Title: Os04g0254000 – 4-hydroxy-tetrahydrodipicolinate synthase, Oryza sativa

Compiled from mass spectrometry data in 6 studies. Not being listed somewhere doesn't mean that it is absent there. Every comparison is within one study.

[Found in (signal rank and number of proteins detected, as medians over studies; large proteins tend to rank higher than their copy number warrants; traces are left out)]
seed; no. 860 of 6000 (1 study)
cultured cells; no. 630 of 1900 (1 study)
leaf; no. 1700 of 7700 (4 studies, 810 to 2100)
shoot; no. 2000 of 4300 (1 study)
shoot (Oryza sativa with Rhizoctonia solani); no. 2300 of 4300 (1 study)